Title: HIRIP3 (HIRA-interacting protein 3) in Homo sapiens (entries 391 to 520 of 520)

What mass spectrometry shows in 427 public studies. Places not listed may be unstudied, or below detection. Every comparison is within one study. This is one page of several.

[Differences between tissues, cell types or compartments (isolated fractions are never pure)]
nuclear fraction vs cytoplasmic fraction, in Homo sapiens HEK293F cells: 2.2× higher (n=4)
microsomes vs cell lysate, in human HEK293T cells expressing cleavable epitope-tagged REEP5: 1.4× lower (n=3)
hiPS cells vs HEK293 cells, both carrying inducible KRAB-dCas9, in Homo sapiens: 6.6× lower (n=3)
100,000 g pellet vs 10,000 g pellet, in extracellular vesicles from conditioned medium of human Jurkat cells: 2× lower (n=3)
nucleus vs whole cell input, in human neural stem cells: 2.4× higher (n=4)
nucleus vs cytosol, in human neural stem cells: 4.2× higher (n=4)
hSYN1::dTomato+ neurons vs SOX2::EGFP+ progenitors at day 40, in Homo sapiens: 1.4× lower (n=3)
hSYN1::dTomato+ neurons vs SOX2::EGFP+ progenitors at day 60, in Homo sapiens: 1.7× lower (n=3)
hSYN1::dTomato+ neurons vs SOX2::EGFP+ progenitors at day 90, in Homo sapiens: 1.8× lower (n=3)
hSYN1::dTomato+ neurons vs SOX2::EGFP+ progenitors at day 120, in Homo sapiens: 2.1× lower (n=3)
RKO cells vs iPSCs, in Homo sapiens: 1.4× higher (n=3)

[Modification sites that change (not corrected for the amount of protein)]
K184 acetylation (Q9BW71): MS-275 (3 µM, 24 h) vs untreated, in human HAP1 cells: 2.5× higher (n=3)
K444 acetylation (Q9BW71): HDAC3 knockout with catalytically inactive HDAC3 vs wild type, in human HAP1 cells: 1.4× lower (n=3)
K476 acetylation (Q9BW71): HDAC3 knockout with catalytically inactive HDAC3 vs wild type, in human HAP1 cells: 1.5× lower (n=3)
S125 phosphorylation (Q9BW71): MRTX1257 (72 h) vs DMSO, in human SW837 colorectal cancer cells: 1.4× lower (n=4)
S142 phosphorylation (Q9BW71): activation for 6 h vs unstimulated, in human Jurkat T cells: 1.6× higher (n=3)
S142 phosphorylation (Q9BW71): cisplatin for 24 h vs untreated, V5 control cells, in human OVCAR5 ovarian cancer cells: 2.2× higher (n=4)
S142 phosphorylation (Q9BW71): cisplatin for 24 h vs untreated, V5-CT45 cells, in human OVCAR5 ovarian cancer cells: 3.1× higher (n=4)
S142 phosphorylation (Q9BW71): USP7 inhibitor (2 h) vs untreated, in human retinal pigment epithelial cells: 1.4× lower (n=3)
S142 phosphorylation (Q9BW71): USP7 inhibitor (4 h) vs untreated, in human retinal pigment epithelial cells: 1.3× lower (n=2)
S142 phosphorylation (Q9BW71): okadaic acid vs untreated, in human retinal pigment epithelial cells: 2× lower (n=3)
S142 phosphorylation (Q9BW71): DYRK1B-SFB overexpression (doxycycline, 36 h) vs DYRK1B control line, in human RPE1 epithelial cells: 1.9× lower (n=2)
S142 phosphorylation (Q9BW71): DYRK1A(WT)-SFB overexpression vs parental, in human RPE-1 retinal pigment epithelial cells: 2.6× lower (n=4)
S142 phosphorylation (Q9BW71): kinase-dead DYRK1A(K188R)-SFB vs wild-type DYRK1A-SFB overexpression, in human RPE-1 retinal pigment epithelial cells: 2.3× higher (n=4)
S142 and/or S143 phosphorylation (Q9BW71): monkeypox virus infection (24 h) vs mock, in human foreskin fibroblast HFF-1 cells: quantified only in mock 24 h (n=5)
S142 and/or S143 phosphorylation (Q9BW71): SCF (8 min) vs untreated, in human skin-derived mast cells cultured from skin: quantified only in SCF 8 min (n=3)
S142 and/or S143 phosphorylation (Q9BW71): SCF (30 min) vs untreated, in human skin-derived mast cells cultured from skin: quantified only in SCF 30 min (n=3)
S142 and/or S143 phosphorylation (Q9BW71): SCF (8 min) vs untreated, in human skin-derived mast cells cultured from foreskin tissue: quantified only in SCF 8 min (n=3)
S142 and/or S143 phosphorylation (Q9BW71): SCF (30 min) vs untreated, in human skin-derived mast cells cultured from foreskin tissue: quantified only in SCF 30 min (n=3)
S142 and/or S143 phosphorylation (Q9BW71): 10 µM L41 (72 h) vs untreated, in human U251 glioblastoma cells: 1.9× higher (n=4)
S143 phosphorylation (Q9BW71): activation for 6 h vs unstimulated, in human Jurkat T cells: 1.6× higher (n=3)
S143 phosphorylation (Q9BW71): MRTX1257 (24 h) vs DMSO, in human MIA PaCa-2 pancreatic cancer cells: 2× higher (n=4)
S143 phosphorylation (Q9BW71): cisplatin for 24 h vs untreated, V5 control cells, in human OVCAR5 ovarian cancer cells: 2.2× higher (n=4)
S143 phosphorylation (Q9BW71): cisplatin for 24 h vs untreated, V5-CT45 cells, in human OVCAR5 ovarian cancer cells: 3.1× higher (n=4)
S143 phosphorylation (Q9BW71): USP7 inhibitor (2 h) vs untreated, in human retinal pigment epithelial cells: 1.4× lower (n=3)
S143 phosphorylation (Q9BW71): USP7 inhibitor (4 h) vs untreated, in human retinal pigment epithelial cells: 1.4× lower (n=2)
S143 phosphorylation (Q9BW71): okadaic acid vs untreated, in human retinal pigment epithelial cells: 2.1× lower (n=3)
S143 phosphorylation (Q9BW71): DYRK1B-SFB overexpression (doxycycline, 36 h) vs DYRK1B control line, in human RPE1 epithelial cells: 1.8× lower (n=2)
S143 phosphorylation (Q9BW71): DYRK1A(WT)-SFB overexpression vs parental, in human RPE-1 retinal pigment epithelial cells: 2.5× lower (n=4)
S159 phosphorylation (Q9BW71): MRTX1257 (24 h) vs DMSO, in human MIA PaCa-2 pancreatic cancer cells: 2.4× higher (n=4)
S159 phosphorylation (Q9BW71): okadaic acid vs untreated, in human retinal pigment epithelial cells: 1.5× lower (n=3)
S159 phosphorylation (Q9BW71): DYRK1B-SFB overexpression (doxycycline, 36 h) vs DYRK1B control line, in human RPE1 epithelial cells: 1.6× lower (n=2)
S159 phosphorylation (Q9BW71): DYRK1A(WT)-SFB overexpression vs parental, in human RPE-1 retinal pigment epithelial cells: 2.3× lower (n=4)
S159 phosphorylation (Q9BW71): kinase-dead DYRK1A(K188R)-SFB vs wild-type DYRK1A-SFB overexpression, in human RPE-1 retinal pigment epithelial cells: 3.3× higher (n=4)
S160 phosphorylation (Q9BW71): okadaic acid vs untreated, in human retinal pigment epithelial cells: 1.5× lower (n=3)
S160 phosphorylation (Q9BW71): DYRK1B-SFB overexpression (doxycycline, 36 h) vs DYRK1B control line, in human RPE1 epithelial cells: 1.6× lower (n=2)
S160 phosphorylation (Q9BW71): DYRK1A(WT)-SFB overexpression vs parental, in human RPE-1 retinal pigment epithelial cells: 2× lower (n=4)
S160 phosphorylation (Q9BW71): kinase-dead DYRK1A(K188R)-SFB vs wild-type DYRK1A-SFB overexpression, in human RPE-1 retinal pigment epithelial cells: 2.9× higher (n=4)
S196 phosphorylation (Q9BW71): cisplatin for 24 h vs untreated, V5 control cells, in human OVCAR5 ovarian cancer cells: 3.6× higher (n=4)
S196 phosphorylation (Q9BW71): cisplatin for 24 h vs untreated, V5-CT45 cells, in human OVCAR5 ovarian cancer cells: 3.4× higher (n=4)
S196 phosphorylation (Q9BW71): okadaic acid vs untreated, in human retinal pigment epithelial cells: 1.3× lower (n=3)
S196 phosphorylation (Q9BW71): DYRK1B-SFB overexpression (doxycycline, 36 h) vs DYRK1B control line, in human RPE1 epithelial cells: 1.5× lower (n=2)
S196 phosphorylation (Q9BW71): DYRK1A(WT)-SFB overexpression vs parental, in human RPE-1 retinal pigment epithelial cells: 2.5× lower (n=4)
S196 phosphorylation (Q9BW71): kinase-dead DYRK1A(K188R)-SFB vs wild-type DYRK1A-SFB overexpression, in human RPE-1 retinal pigment epithelial cells: 1.9× higher (n=4)
S196 phosphorylation (Q9BW71): ETC-159 (56 h) vs vehicle, in orthotopic xenograft tumours of human HPAF-II pancreatic cancer cells in NSG mice: 2.3× lower (n=5)
S196 and/or S199 phosphorylation (Q9BW71): CT45 siRNA vs control siRNA, carboplatin, in human 59M ovarian cancer cells: 2.3× higher (n=4)
S196 and/or S199 phosphorylation (Q9BW71): 10 µM L41 (72 h) vs untreated, in human U251 glioblastoma cells: 1.6× higher (n=4)
S199 phosphorylation (Q9BW71): cisplatin for 24 h vs untreated, V5 control cells, in human OVCAR5 ovarian cancer cells: 3.3× higher (n=4)
S199 phosphorylation (Q9BW71): cisplatin for 24 h vs untreated, V5-CT45 cells, in human OVCAR5 ovarian cancer cells: 4.5× higher (n=4)
S199 phosphorylation (Q9BW71): DYRK1A(WT)-SFB overexpression vs parental, in human RPE-1 retinal pigment epithelial cells: 2.5× lower (n=4)
S199 phosphorylation (Q9BW71): kinase-dead DYRK1A(K188R)-SFB vs wild-type DYRK1A-SFB overexpression, in human RPE-1 retinal pigment epithelial cells: 1.9× higher (n=4)
S223 phosphorylation (Q9BW71): SARS-CoV-2 infection (24 h) vs mock, in human A549-ACE2 cells: 1.7× lower (n=3)
S223 phosphorylation (Q9BW71): long-term oestrogen deprivation (LTED) vs estradiol-supplemented wild type, in human MCF7 breast cancer cells: 2.7× higher (n=3)
S223 phosphorylation (Q9BW71): cisplatin for 24 h vs untreated, V5-CT45 cells, in human OVCAR5 ovarian cancer cells: 2.5× higher (n=4)
S223 phosphorylation (Q9BW71): DYRK1B-SFB overexpression (doxycycline, 36 h) vs DYRK1B control line, in human RPE1 epithelial cells: 1.9× lower (n=2)
S223 phosphorylation (Q9BW71): MRTX1257 (72 h) vs DMSO, in human SW837 colorectal cancer cells: 2.4× higher (n=4)
S227 phosphorylation (Q9BW71): cisplatin for 24 h vs untreated, V5 control cells, in human OVCAR5 ovarian cancer cells: 3.4× higher (n=4)
S227 phosphorylation (Q9BW71): cisplatin for 24 h vs untreated, V5-CT45 cells, in human OVCAR5 ovarian cancer cells: 2× higher (n=4)
S227 phosphorylation (Q9BW71): vvDD-IL2 vaccinia virus infection vs mock, in human PANC-1 pancreatic carcinoma cells: 1.3× lower (n=4)
S227 phosphorylation (Q9BW71): okadaic acid vs untreated, in human retinal pigment epithelial cells: 1.5× lower (n=3)
S227 phosphorylation (Q9BW71): DYRK1A(WT)-SFB overexpression vs parental, in human RPE-1 retinal pigment epithelial cells: 3× lower (n=4)
S227 phosphorylation (Q9BW71): kinase-dead DYRK1A(K188R)-SFB vs wild-type DYRK1A-SFB overexpression, in human RPE-1 retinal pigment epithelial cells: 3.6× higher (n=4)
S289 phosphorylation (Q9BW71): cisplatin for 24 h vs untreated, V5 control cells, in human OVCAR5 ovarian cancer cells: 1.8× higher (n=4)
S289 phosphorylation (Q9BW71): cisplatin for 24 h vs untreated, V5-CT45 cells, in human OVCAR5 ovarian cancer cells: 2× higher (n=4)
S289 and/or S291 phosphorylation (Q9BW71): activation for 6 h vs unstimulated, in human Jurkat T cells: 2.9× lower (n=3)
S289 and/or S291 phosphorylation (Q9BW71): long-term oestrogen deprivation (LTED) vs estradiol-supplemented wild type, in human MCF7 breast cancer cells: 3× higher (n=3)
S291 phosphorylation (Q9BW71): cisplatin for 24 h vs untreated, V5 control cells, in human OVCAR5 ovarian cancer cells: 1.9× higher (n=4)
S291 phosphorylation (Q9BW71): cisplatin for 24 h vs untreated, V5-CT45 cells, in human OVCAR5 ovarian cancer cells: 2× higher (n=4)
S291 phosphorylation (Q9BW71): MRTX1257 (24 h) vs DMSO, in human SW837 colorectal cancer cells: 1.6× higher (n=4)
S291 phosphorylation (Q9BW71): MRTX1257 (72 h) vs DMSO, in human SW837 colorectal cancer cells: 2.3× higher (n=4)
S301 phosphorylation (Q9BW71): MRTX1257 (24 h) vs DMSO, in human SW837 colorectal cancer cells: 2.1× higher (n=4)
S305 phosphorylation (Q9BW71): MRTX1257 (24 h) vs DMSO, in human SW837 colorectal cancer cells: 2.5× higher (n=4)
S305 phosphorylation (Q9BW71): MRTX1257 (72 h) vs DMSO, in human SW837 colorectal cancer cells: 4.2× higher (n=4)
S317 phosphorylation (Q9BW71): okadaic acid vs untreated, in human retinal pigment epithelial cells: 1.7× higher (n=3)
S330 and/or S332 and/or S333 phosphorylation (Q9BW71): okadaic acid vs untreated, in human retinal pigment epithelial cells: 1.5× lower (n=3)
S330 and/or S332 and/or S333 phosphorylation (Q9BW71): SP600125 (10 µM, 48 h) vs DMSO, in human U2OS cells: 1.6× lower (n=3)
S359 and/or S363 and/or S370 phosphorylation (Q9BW71): brigatinib (2.5 µM, 24 h) vs untreated, in human OVCAR-8 ovarian cancer cells: 2.1× higher (n=3)
S370 phosphorylation (Q9BW71): cisplatin for 24 h vs untreated, V5 control cells, in human OVCAR5 ovarian cancer cells: 2.1× higher (n=4)
S370 phosphorylation (Q9BW71): cisplatin for 24 h vs untreated, V5-CT45 cells, in human OVCAR5 ovarian cancer cells: 1.9× higher (n=4)
S370 phosphorylation (Q9BW71): kinase-dead DYRK1A(K188R)-SFB vs wild-type DYRK1A-SFB overexpression, in human RPE-1 retinal pigment epithelial cells: 4.2× higher (n=4)
S370 phosphorylation (Q9BW71): SCF (8 min) vs untreated, in human skin-derived mast cells cultured from skin: 2× higher (n=3)
S370 phosphorylation (Q9BW71): SCF (30 min) vs untreated, in human skin-derived mast cells cultured from skin: 1.9× higher (n=3)
S370 phosphorylation (Q9BW71): SCF (8 min) vs untreated, in human skin-derived mast cells cultured from foreskin tissue: 2× higher (n=3)
S370 phosphorylation (Q9BW71): SCF (30 min) vs untreated, in human skin-derived mast cells cultured from foreskin tissue: 1.9× higher (n=3)
S370 phosphorylation (Q9BW71): additional 10% serum (10 min) vs untreated, in human SU-DHL-4 cells: 54× higher (n=4)
S372 phosphorylation (Q9BW71): cisplatin for 24 h vs untreated, V5 control cells, in human OVCAR5 ovarian cancer cells: 6× higher (n=4)
S372 phosphorylation (Q9BW71): cisplatin for 24 h vs untreated, V5-CT45 cells, in human OVCAR5 ovarian cancer cells: 5.3× higher (n=4)
S500 phosphorylation (Q9BW71): 10% serum (10 min) vs untreated, in human BT-474 cells: 14× lower (n=4)
S500 phosphorylation (Q9BW71): 10% serum (10 min) vs untreated, in human DLD-1 cells: 9.1× lower (n=4)
S530 phosphorylation (Q9BW71): MRTX1257 (72 h) vs DMSO, in human NCI-H358 lung cancer cells: 1.3× lower (n=4)
S530 phosphorylation (Q9BW71): activation for 15 min vs unstimulated, in human Jurkat T cells: 2.3× higher (n=3)
S530 phosphorylation (Q9BW71): activation for 6 h vs unstimulated, in human Jurkat T cells: 3.2× higher (n=3)
S530 phosphorylation (Q9BW71): okadaic acid vs untreated, in human retinal pigment epithelial cells: 1.5× lower (n=3)
S530 phosphorylation (Q9BW71): DYRK1B-SFB overexpression (doxycycline, 36 h) vs DYRK1B control line, in human RPE1 epithelial cells: 1.3× lower (n=2)
S530 phosphorylation (Q9BW71): 2 µM rosiglitazone vs solvent control, in differentiated human SGBS adipocytes at day 12: quantified only in solvent (n=4)
S530 phosphorylation (Q9BW71): 8 days vs 0 min of differentiation, in human pluripotent stem cells differentiating into cerebral organoids: 1.3× higher (n=4)
S530 phosphorylation (Q9BW71): MRTX1257 (72 h) vs DMSO, in human SW837 colorectal cancer cells: 1.4× lower (n=4)
S550 phosphorylation (Q9BW71): okadaic acid vs untreated, in human retinal pigment epithelial cells: 2.6× lower (n=3)
S551 phosphorylation (Q9BW71): okadaic acid vs untreated, in human retinal pigment epithelial cells: 1.4× lower (n=3)
S551 phosphorylation (Q9BW71): DYRK1A(WT)-SFB overexpression vs parental, in human RPE-1 retinal pigment epithelial cells: 2.6× lower (n=4)
S551 phosphorylation (Q9BW71): kinase-dead DYRK1A(K188R)-SFB vs wild-type DYRK1A-SFB overexpression, in human RPE-1 retinal pigment epithelial cells: 2.1× higher (n=4)
S551 phosphorylation (Q9BW71): MRTX1257 (72 h) vs DMSO, in human SW837 colorectal cancer cells: 2× higher (n=4)
S555 phosphorylation (Q9BW71): okadaic acid vs untreated, in human retinal pigment epithelial cells: 1.3× lower (n=3)
S555 phosphorylation (Q9BW71): DYRK1A(WT)-SFB overexpression vs parental, in human RPE-1 retinal pigment epithelial cells: 2.4× lower (n=4)
S555 phosphorylation (Q9BW71): kinase-dead DYRK1A(K188R)-SFB vs wild-type DYRK1A-SFB overexpression, in human RPE-1 retinal pigment epithelial cells: 2× higher (n=4)
S87 phosphorylation (Q9BW71): DYRK1A(WT)-SFB overexpression vs parental, in human RPE-1 retinal pigment epithelial cells: 3.6× lower (n=4)
S87 phosphorylation (Q9BW71): kinase-dead DYRK1A(K188R)-SFB vs wild-type DYRK1A-SFB overexpression, in human RPE-1 retinal pigment epithelial cells: 3.1× higher (n=4)
S87 phosphorylation (Q9BW71): 10 µM L41 (72 h) vs untreated, in human U251 glioblastoma cells: 1.6× lower (n=4)
S87 phosphorylation (Q9BW71): 10 µM ALGERNON (72 h) vs untreated, in human U251 glioblastoma cells: 1.6× lower (n=4)
T471 phosphorylation (Q9BW71): vvDD-IL2 vaccinia virus infection vs mock, in human PANC-1 pancreatic carcinoma cells: 2.2× lower (n=4)
T471 phosphorylation (Q9BW71): 8 days vs 0 min of differentiation, in human pluripotent stem cells differentiating into cerebral organoids: 1.5× lower (n=4)
T84 phosphorylation (Q9BW71): MRTX1257 (72 h) vs DMSO, in human NCI-H358 lung cancer cells: 1.3× lower (n=4)
T84 phosphorylation (Q9BW71): DYRK1A(WT)-SFB overexpression vs parental, in human RPE-1 retinal pigment epithelial cells: 2.5× lower (n=4)
T84 phosphorylation (Q9BW71): kinase-dead DYRK1A(K188R)-SFB vs wild-type DYRK1A-SFB overexpression, in human RPE-1 retinal pigment epithelial cells: 1.9× higher (n=4)
T84 phosphorylation (Q9BW71): LB-100 (4 µM, 12 h) vs untreated, in human SW-480 colorectal adenocarcinoma cells: 1.7× higher (n=4)
T84 phosphorylation (Q9BW71): 10 µM L41 (72 h) vs untreated, in human U251 glioblastoma cells: 1.8× lower (n=4)
T84 phosphorylation (Q9BW71): 10 µM ALGERNON (72 h) vs untreated, in human U251 glioblastoma cells: 1.7× lower (n=4)
T84 and/or S87 phosphorylation (Q9BW71): CT45 siRNA vs control siRNA, carboplatin, in human 59M ovarian cancer cells: 2× higher (n=4)
T84 and/or S87 phosphorylation (Q9BW71): USP7 inhibitor (2 h) vs untreated, in human retinal pigment epithelial cells: 1.8× lower (n=3)
T84 and/or S87 phosphorylation (Q9BW71): USP7 inhibitor (4 h) vs untreated, in human retinal pigment epithelial cells: 1.5× lower (n=2)